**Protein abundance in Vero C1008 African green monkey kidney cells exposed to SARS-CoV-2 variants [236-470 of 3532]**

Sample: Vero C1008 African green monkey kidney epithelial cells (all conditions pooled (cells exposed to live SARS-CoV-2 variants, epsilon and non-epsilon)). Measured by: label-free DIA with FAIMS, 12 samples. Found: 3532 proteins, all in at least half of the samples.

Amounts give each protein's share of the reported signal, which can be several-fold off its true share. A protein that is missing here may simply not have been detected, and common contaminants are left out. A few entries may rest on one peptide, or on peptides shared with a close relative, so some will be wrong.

| rank | gene | protein | amount (%) | found in |
| --- | --- | --- | --- | --- |
| 236 | CCT4 | T-complex protein 1 subunit delta | 0.067 | 12/12 |
| 237 | GFPT1 | Glutamine--fructose-6-phosphate aminotransferase [isomerizing] 1 | 0.066 | 12/12 |
| 238 | CAPNS1 | Calpain small subunit 1 | 0.066 | 12/12 |
| 239 | RPS7 | Small ribosomal subunit protein eS7 | 0.066 | 12/12 |
| 240 | PPP2R1A | Serine/threonine-protein phosphatase 2A 65 kDa regulatory subunit A alpha isoform | 0.066 | 12/12 |
| 241 | CAPG | Macrophage-capping protein | 0.066 | 12/12 |
| 242 | CSE1L | Exportin-2 | 0.066 | 12/12 |
| 243 | DHX9 | ATP-dependent RNA helicase A | 0.066 | 12/12 |
| 244 | LDHB | L-lactate dehydrogenase B chain | 0.065 | 12/12 |
| 245 | CLIC4 | Chloride intracellular channel protein 4 | 0.065 | 12/12 |
| 246 | RPS23 | Small ribosomal subunit protein uS12 | 0.065 | 12/12 |
| 247 | ILF2 | Interleukin enhancer-binding factor 2 | 0.065 | 12/12 |
| 248 | GMPS | GMP synthase [glutamine-hydrolyzing] | 0.065 | 12/12 |
| 249 | NME2 | Nucleoside diphosphate kinase B | 0.064 | 12/12 |
| 250 | MATR3 | Matrin-3 | 0.064 | 12/12 |
| 251 | SLC25A13 | Electrogenic aspartate/glutamate antiporter SLC25A13, mitochondrial | 0.064 | 12/12 |
| 252 | TFRC | Transferrin receptor protein 1 | 0.063 | 12/12 |
| 253 | DLAT | Dihydrolipoyllysine-residue acetyltransferase component of pyruvate dehydrogenase complex, mitochondrial | 0.063 | 12/12 |
| 254 | ELOB | Elongin-B | 0.063 | 12/12 |
| 255 | ALYREF | THO complex subunit 4 | 0.062 | 12/12 |
| 256 | OTUB1 | Ubiquitin thioesterase OTUB1 | 0.062 | 12/12 |
| 257 | PTMA | Prothymosin alpha | 0.061 | 12/12 |
| 258 | ANP32A | Acidic leucine-rich nuclear phosphoprotein 32 family member A | 0.061 | 12/12 |
| 259 | LASP1 | LIM and SH3 domain protein 1 | 0.061 | 12/12 |
| 260 | GDI2 | Rab GDP dissociation inhibitor beta | 0.061 | 12/12 |
| 261 | HADHB | Trifunctional enzyme subunit beta, mitochondrial | 0.061 | 12/12 |
| 262 | MANF | Mesencephalic astrocyte-derived neurotrophic factor | 0.061 | 12/12 |
| 263 | ITGB1 | Integrin beta-1 | 0.06 | 12/12 |
| 264 | SPTBN1 | Spectrin beta chain, non-erythrocytic 1 | 0.06 | 12/12 |
| 265 | HP1BP3 | Heterochromatin protein 1-binding protein 3 | 0.059 | 12/12 |
| 266 | HNRNPH3 | Heterogeneous nuclear ribonucleoprotein H3 | 0.059 | 12/12 |
| 267 | EEF1G | Elongation factor 1-gamma | 0.059 | 12/12 |
| 268 | MTHFD1 | C-1-tetrahydrofolate synthase, cytoplasmic | 0.059 | 12/12 |
| 269 | MYL12B/MYL12A | Myosin regulatory light chain 12B | 0.059 | 12/12 |
| 270 | RAB13/RAB15/RAB8A/… | Ras-related protein Rab-13 | 0.059 | 12/12 |
| 271 | ME2 | NAD-dependent malic enzyme, mitochondrial | 0.058 | 12/12 |
| 272 | CORO1B | Coronin-1B | 0.058 | 12/12 |
| 273 | TXNRD1 | Thioredoxin reductase 1, cytoplasmic | 0.058 | 12/12 |
| 274 | TXNL1 | Thioredoxin-like protein 1 | 0.058 | 12/12 |
| 275 | RPL12 | Large ribosomal subunit protein uL11 | 0.058 | 12/12 |
| 276 | DARS1 | Aspartate--tRNA ligase, cytoplasmic | 0.058 | 12/12 |
| 277 | FAU | Ubiquitin-like FUBI-ribosomal protein eS30 fusion protein | 0.058 | 12/12 |
| 278 | PARK7 | Parkinson disease protein 7 | 0.058 | 12/12 |
| 279 | DDOST | Dolichyl-diphosphooligosaccharide--protein glycosyltransferase 48 kDa subunit | 0.057 | 12/12 |
| 280 | TLN1 | Talin-1 | 0.057 | 12/12 |
| 281 | HPRT1 | Hypoxanthine-guanine phosphoribosyltransferase | 0.057 | 12/12 |
| 282 | SSRP1 | FACT complex subunit SSRP1 | 0.057 | 12/12 |
| 283 | HNRNPA0 | Heterogeneous nuclear ribonucleoprotein A0 | 0.057 | 12/12 |
| 284 | PFKP | ATP-dependent 6-phosphofructokinase, platelet type | 0.057 | 12/12 |
| 285 | VARS1 | Valine--tRNA ligase | 0.056 | 12/12 |
| 286 | TXN | Thioredoxin | 0.056 | 12/12 |
| 287 | DDX5 | Probable ATP-dependent RNA helicase DDX5 | 0.056 | 12/12 |
| 288 | IMPDH2 | Inosine-5'-monophosphate dehydrogenase 2 | 0.056 | 12/12 |
| 289 | KHSRP | Far upstream element-binding protein 2 | 0.056 | 12/12 |
| 290 | RPL19 | Large ribosomal subunit protein eL19 | 0.056 | 12/12 |
| 291 | S100A10 | Protein S100-A10 | 0.055 | 12/12 |
| 292 | SF3B2 | Splicing factor 3B subunit 2 | 0.055 | 12/12 |
| 293 | RCC2 | Protein RCC2 | 0.055 | 12/12 |
| 294 | RPL18A | Large ribosomal subunit protein eL20 | 0.055 | 12/12 |
| 295 | GTF2I | General transcription factor II-I | 0.055 | 12/12 |
| 296 | UFM1 | Ubiquitin-fold modifier 1 | 0.054 | 12/12 |
| 297 | ILF3 | Interleukin enhancer-binding factor 3 | 0.054 | 12/12 |
| 298 | SRSF7 | Serine/arginine-rich splicing factor 7 | 0.054 | 12/12 |
| 299 | LONP1 | Lon protease homolog, mitochondrial | 0.054 | 12/12 |
| 300 | SND1 | Staphylococcal nuclease domain-containing protein 1 | 0.054 | 12/12 |
| 301 | DDX6 | Probable ATP-dependent RNA helicase DDX6 | 0.054 | 12/12 |
| 302 | PRKDC | DNA-dependent protein kinase catalytic subunit | 0.054 | 12/12 |
| 303 | SLC25A11 | Mitochondrial 2-oxoglutarate/malate carrier protein | 0.054 | 12/12 |
| 304 | EPS8 | Epidermal growth factor receptor kinase substrate 8 | 0.053 | 12/12 |
| 305 | H3C1/H3-3A/H3C15 | Histone H3.1 | 0.053 | 12/12 |
| 306 | PPP1CC/PPP1CA/PPP1CB | Serine/threonine-protein phosphatase PP1-gamma catalytic subunit | 0.053 | 12/12 |
| 307 | PDHB | Pyruvate dehydrogenase E1 component subunit beta, mitochondrial | 0.053 | 12/12 |
| 308 | CNDP2 | Cytosolic non-specific dipeptidase | 0.053 | 12/12 |
| 309 | QARS1 | Glutamine--tRNA ligase | 0.053 | 12/12 |
| 310 | ASS1 | Argininosuccinate synthase | 0.053 | 12/12 |
| 311 | EPHX1 | Epoxide hydrolase 1 | 0.052 | 12/12 |
| 312 | ANXA7 | Annexin A7 | 0.052 | 12/12 |
| 313 | SSR4 | Translocon-associated protein subunit delta | 0.051 | 12/12 |
| 314 | SEPTIN7 | Septin-7 | 0.051 | 12/12 |
| 315 | ARHGDIA | Rho GDP-dissociation inhibitor 1 | 0.051 | 12/12 |
| 316 | TALDO1 | Transaldolase | 0.051 | 12/12 |
| 317 | DBI | Acyl-CoA-binding protein | 0.051 | 12/12 |
| 318 | SLC25A5/SLC25A4/SLC25A6 | ADP/ATP translocase 2 | 0.05 | 12/12 |
| 319 | EIF3F | Eukaryotic translation initiation factor 3 subunit F | 0.05 | 12/12 |
| 320 | NANS | N-acetylneuraminate-9-phosphate synthase | 0.05 | 12/12 |
| 321 | GART | Trifunctional purine biosynthetic protein adenosine-3 | 0.05 | 12/12 |
| 322 | ENO2/ENO3 | Gamma-enolase | 0.05 | 12/12 |
| 323 | PGD | 6-phosphogluconate dehydrogenase, decarboxylating | 0.05 | 12/12 |
| 324 | VDAC3 | Non-selective voltage-gated ion channel VDAC3 | 0.049 | 12/12 |
| 325 | TRA2B | Transformer-2 protein homolog beta | 0.049 | 12/12 |
| 326 | RPS25 | Small ribosomal subunit protein eS25 | 0.049 | 12/12 |
| 327 | GPS1 | COP9 signalosome complex subunit 1 | 0.048 | 12/12 |
| 328 | FKBP10 | Peptidyl-prolyl cis-trans isomerase FKBP10 | 0.048 | 12/12 |
| 329 | CRK | Adapter molecule crk | 0.048 | 12/12 |
| 330 | PHGDH | D-3-phosphoglycerate dehydrogenase | 0.048 | 12/12 |
| 331 | MAT2A | S-adenosylmethionine synthase isoform type-2 | 0.048 | 12/12 |
| 332 | MCM2 | DNA replication licensing factor MCM2 | 0.048 | 12/12 |
| 333 | CCAR2 | Cell cycle and apoptosis regulator protein 2 | 0.047 | 12/12 |
| 334 | RPS6 | Small ribosomal subunit protein eS6 | 0.047 | 12/12 |
| 335 | GPX4 | Phospholipid hydroperoxide glutathione peroxidase GPX4 | 0.047 | 12/12 |
| 336 | PSMD13 | 26S proteasome non-ATPase regulatory subunit 13 | 0.047 | 12/12 |
| 337 | ADH5 | Alcohol dehydrogenase class-3 | 0.047 | 12/12 |
| 338 | ARF4/ARF5 | ADP-ribosylation factor 4 | 0.047 | 12/12 |
| 339 | RPL24 | Large ribosomal subunit protein eL24 | 0.047 | 12/12 |
| 340 | RPS14 | Small ribosomal subunit protein uS11 | 0.046 | 12/12 |
| 341 | IDH3A | Isocitrate dehydrogenase [NAD] subunit alpha, mitochondrial | 0.046 | 12/12 |
| 342 | ANP32E | Acidic leucine-rich nuclear phosphoprotein 32 family member E | 0.046 | 12/12 |
| 343 | FLNB | Filamin-B | 0.046 | 12/12 |
| 344 | HNRNPA1 | Heterogeneous nuclear ribonucleoprotein A1 | 0.046 | 12/12 |
| 345 | POGLUT2 | Protein O-glucosyltransferase 2 | 0.046 | 12/12 |
| 346 | CAPZA2 | F-actin-capping protein subunit alpha-2 | 0.046 | 12/12 |
| 347 | SET | Protein SET | 0.046 | 12/12 |
| 348 | G6PD | Glucose-6-phosphate 1-dehydrogenase | 0.046 | 12/12 |
| 349 | SNRNP200 | U5 small nuclear ribonucleoprotein 200 kDa helicase | 0.046 | 12/12 |
| 350 | KPNA2 | Importin subunit alpha-1 | 0.046 | 12/12 |
| 351 | RPL17 | Large ribosomal subunit protein uL22 | 0.046 | 12/12 |
| 352 | HSDL2 | Hydroxysteroid dehydrogenase-like protein 2 | 0.046 | 12/12 |
| 353 | CCT7 | T-complex protein 1 subunit eta | 0.046 | 12/12 |
| 354 | BLVRA | Biliverdin reductase A | 0.045 | 12/12 |
| 355 | TUFM | Elongation factor Tu, mitochondrial | 0.045 | 12/12 |
| 356 | PPA1 | Inorganic pyrophosphatase | 0.045 | 12/12 |
| 357 | PAFAH1B3 | Platelet-activating factor acetylhydrolase IB subunit alpha1 | 0.045 | 12/12 |
| 358 | ACO2 | Aconitate hydratase, mitochondrial | 0.045 | 12/12 |
| 359 | PABPN1 | Polyadenylate-binding protein 2 | 0.045 | 12/12 |
| 360 | EFTUD2 | 116 kDa U5 small nuclear ribonucleoprotein component | 0.045 | 12/12 |
| 361 | EIF3D | Eukaryotic translation initiation factor 3 subunit D | 0.045 | 12/12 |
| 362 | SF3B1 | Splicing factor 3B subunit 1 | 0.045 | 12/12 |
| 363 | RCN2 | Reticulocalbin-2 | 0.045 | 12/12 |
| 364 | RPL15 | Large ribosomal subunit protein eL15 | 0.045 | 12/12 |
| 365 | PREP | Prolyl endopeptidase | 0.044 | 12/12 |
| 366 | RPL14 | Large ribosomal subunit protein eL14 | 0.044 | 12/12 |
| 367 | PGLS | 6-phosphogluconolactonase | 0.044 | 12/12 |
| 368 | ELAVL1 | ELAV-like protein 1 | 0.044 | 12/12 |
| 369 | FN1 | Fibronectin | 0.044 | 12/12 |
| 370 | PDHA1 | Pyruvate dehydrogenase E1 component subunit alpha, somatic form, mitochondrial | 0.044 | 12/12 |
| 371 | RPL13 | Large ribosomal subunit protein eL13 | 0.044 | 12/12 |
| 372 | RUVBL1 | RuvB-like 1 | 0.043 | 12/12 |
| 373 | AHSA1 | Activator of 90 kDa heat shock protein ATPase homolog 1 | 0.043 | 12/12 |
| 374 | EIF4H | Eukaryotic translation initiation factor 4H | 0.043 | 12/12 |
| 375 | MCM6 | DNA replication licensing factor MCM6 | 0.043 | 12/12 |
| 376 | IMMT | MICOS complex subunit MIC60 | 0.043 | 12/12 |
| 377 | HSD17B2 | 17-beta-hydroxysteroid dehydrogenase type 2 | 0.043 | 12/12 |
| 378 | SEPTIN8 | Septin-8 | 0.043 | 11/12 |
| 379 | PSME1 | Proteasome activator complex subunit 1 | 0.043 | 12/12 |
| 380 | STOML2 | Stomatin-like protein 2, mitochondrial | 0.043 | 12/12 |
| 381 | HNRNPD | Heterogeneous nuclear ribonucleoprotein D0 | 0.043 | 12/12 |
| 382 | TMSB4X | Thymosin beta-4 | 0.043 | 12/12 |
| 383 | PSMB2 | Proteasome subunit beta type-2 | 0.042 | 12/12 |
| 384 | ARPC5 | Actin-related protein 2/3 complex subunit 5 | 0.042 | 12/12 |
| 385 | AKR7A2/AKR7L | Aflatoxin B1 aldehyde reductase member 2 | 0.042 | 12/12 |
| 386 | HADHA | Trifunctional enzyme subunit alpha, mitochondrial | 0.042 | 12/12 |
| 387 | CMPK1 | UMP-CMP kinase | 0.042 | 12/12 |
| 388 | NUDC | Nuclear migration protein nudC | 0.042 | 12/12 |
| 389 | RAB1A/RAB1C | Ras-related protein Rab-1A | 0.042 | 12/12 |
| 390 | ATIC | Bifunctional purine biosynthesis protein ATIC | 0.042 | 12/12 |
| 391 | FLOT1 | Flotillin-1 | 0.041 | 12/12 |
| 392 | POR | NADPH--cytochrome P450 reductase | 0.041 | 12/12 |
| 393 | SARS1 | Serine--tRNA ligase, cytoplasmic | 0.041 | 12/12 |
| 394 | MYL6 | Myosin light polypeptide 6 | 0.041 | 12/12 |
| 395 | SUPT16H | FACT complex subunit SPT16 | 0.041 | 12/12 |
| 396 | STIP1 | Stress-induced-phosphoprotein 1 | 0.041 | 12/12 |
| 397 | RPL10A | Large ribosomal subunit protein uL1 | 0.041 | 12/12 |
| 398 | RNH1 | Ribonuclease inhibitor | 0.041 | 12/12 |
| 399 | PRDX4 | Peroxiredoxin-4 | 0.04 | 12/12 |
| 400 | PRMT1 | Protein arginine N-methyltransferase 1 | 0.04 | 12/12 |
| 401 | RAB3D/RAB3A/RAB4A/… | Ras-related protein Rab-3D | 0.04 | 12/12 |
| 402 | TP53BP2 | Apoptosis-stimulating of p53 protein 2 | 0.04 | 12/12 |
| 403 | EIF3A | Eukaryotic translation initiation factor 3 subunit A | 0.04 | 12/12 |
| 404 | EZR/MSN/RDX | Ezrin | 0.04 | 12/12 |
| 405 | HKDC1 | Hexokinase HKDC1 | 0.04 | 12/12 |
| 406 | ETFB | Electron transfer flavoprotein subunit beta | 0.04 | 12/12 |
| 407 | RPL23 | Large ribosomal subunit protein uL14 | 0.04 | 12/12 |
| 408 | RTN4 | Reticulon-4 | 0.04 | 12/12 |
| 409 | ETFA | Electron transfer flavoprotein subunit alpha, mitochondrial | 0.04 | 12/12 |
| 410 | EIF3G | Eukaryotic translation initiation factor 3 subunit G | 0.04 | 12/12 |
| 411 | CORO1C | Coronin-1C | 0.039 | 12/12 |
| 412 | ATP2A2 | Sarcoplasmic/endoplasmic reticulum calcium ATPase 2 | 0.039 | 12/12 |
| 413 | IGF2BP3 | Insulin-like growth factor 2 mRNA-binding protein 3 | 0.039 | 12/12 |
| 414 | PSME3 | Proteasome activator complex subunit 3 | 0.039 | 12/12 |
| 415 | FDXR | NADPH:adrenodoxin oxidoreductase, mitochondrial | 0.039 | 12/12 |
| 416 | YWHAQ | 14-3-3 protein theta | 0.039 | 12/12 |
| 417 | ITGA3 | Integrin alpha-3 | 0.039 | 12/12 |
| 418 | SEPTIN2 | Septin-2 | 0.039 | 12/12 |
| 419 | USP5 | Ubiquitin carboxyl-terminal hydrolase 5 | 0.039 | 12/12 |
| 420 | ACAT1 | Acetyl-CoA acetyltransferase, mitochondrial | 0.039 | 12/12 |
| 421 | EEF1A2 | Elongation factor 1-alpha 2 | 0.038 | 12/12 |
| 422 | TARS1 | Threonine--tRNA ligase 1, cytoplasmic | 0.038 | 12/12 |
| 423 | KIF5B | Kinesin-1 heavy chain | 0.038 | 12/12 |
| 424 | CARM1 | Histone-arginine methyltransferase CARM1 | 0.038 | 12/12 |
| 425 | CSNK2A1 | Casein kinase II subunit alpha | 0.038 | 12/12 |
| 426 | SKP1 | S-phase kinase-associated protein 1 | 0.038 | 12/12 |
| 427 | PPP1CB | Serine/threonine-protein phosphatase PP1-beta catalytic subunit | 0.038 | 12/12 |
| 428 | BAX | Apoptosis regulator BAX | 0.038 | 12/12 |
| 429 | CAP1 | Adenylyl cyclase-associated protein 1 | 0.038 | 12/12 |
| 430 | SNRPA1 | U2 small nuclear ribonucleoprotein A' | 0.038 | 12/12 |
| 431 | GCN1 | Stalled ribosome sensor GCN1 | 0.038 | 12/12 |
| 432 | ETF1 | Eukaryotic peptide chain release factor subunit 1 | 0.037 | 12/12 |
| 433 | P4HA1 | Prolyl 4-hydroxylase subunit alpha-1 | 0.037 | 12/12 |
| 434 | RPL27 | Large ribosomal subunit protein eL27 | 0.037 | 12/12 |
| 435 | DDX17 | Probable ATP-dependent RNA helicase DDX17 | 0.037 | 12/12 |
| 436 | LETM1 | Mitochondrial proton/calcium exchanger protein | 0.037 | 12/12 |
| 437 | SHMT2 | Serine hydroxymethyltransferase, mitochondrial | 0.037 | 12/12 |
| 438 | ACTN1 | Alpha-actinin-1 | 0.037 | 12/12 |
| 439 | SUB1 | Activated RNA polymerase II transcriptional coactivator p15 | 0.037 | 12/12 |
| 440 | TPR | Nucleoprotein TPR | 0.036 | 12/12 |
| 441 | CTSD | Cathepsin D | 0.036 | 12/12 |
| 442 | TMEM43 | Transmembrane protein 43 | 0.036 | 12/12 |
| 443 | SLC25A3 | Solute carrier family 25 member 3 | 0.036 | 12/12 |
| 444 | SUCLG2 | Succinate--CoA ligase [GDP-forming] subunit beta, mitochondrial | 0.036 | 12/12 |
| 445 | NUP210 | Nuclear pore membrane glycoprotein 210 | 0.036 | 12/12 |
| 446 | MVP | Major vault protein | 0.036 | 12/12 |
| 447 | PSMB3 | Proteasome subunit beta type-3 | 0.036 | 12/12 |
| 448 | RARS1 | Arginine--tRNA ligase, cytoplasmic | 0.036 | 12/12 |
| 449 | MYH10 | Myosin-10 | 0.036 | 12/12 |
| 450 | GALK1 | Galactokinase | 0.036 | 12/12 |
| 451 | SRI | Sorcin | 0.036 | 12/12 |
| 452 | APEX1 | DNA repair nuclease/redox regulator APEX1 | 0.036 | 12/12 |
| 453 | RCN1 | Reticulocalbin-1 | 0.035 | 12/12 |
| 454 | PRPF19 | Pre-mRNA-processing factor 19 | 0.035 | 12/12 |
| 455 | AHCY | Adenosylhomocysteinase | 0.035 | 12/12 |
| 456 | LMAN2 | Vesicular integral-membrane protein VIP36 | 0.035 | 12/12 |
| 457 | SQOR | Sulfide:quinone oxidoreductase, mitochondrial | 0.035 | 12/12 |
| 458 | NAPRT | Nicotinate phosphoribosyltransferase | 0.035 | 12/12 |
| 459 | U2AF2 | Splicing factor U2AF 65 kDa subunit | 0.035 | 12/12 |
| 460 | DBN1 | Drebrin | 0.035 | 12/12 |
| 461 | PNP | Purine nucleoside phosphorylase | 0.035 | 12/12 |
| 462 | SF3B3 | Splicing factor 3B subunit 3 | 0.035 | 12/12 |
| 463 | MYG1 | MYG1 exonuclease | 0.035 | 12/12 |
| 464 | ATP1A1 | Sodium/potassium-transporting ATPase subunit alpha-1 | 0.035 | 12/12 |
| 465 | HSD17B10 | 3-hydroxyacyl-CoA dehydrogenase type-2 | 0.035 | 12/12 |
| 466 | RNF213 | E3 ubiquitin-protein ligase RNF213 | 0.035 | 12/12 |
| 467 | GPI | Glucose-6-phosphate isomerase | 0.034 | 12/12 |
| 468 | HNRNPUL1 | Heterogeneous nuclear ribonucleoprotein U-like protein 1 | 0.034 | 12/12 |
| 469 | RBM39 | RNA-binding protein 39 | 0.034 | 12/12 |
| 470 | CACYBP | Calcyclin-binding protein | 0.034 | 12/12 |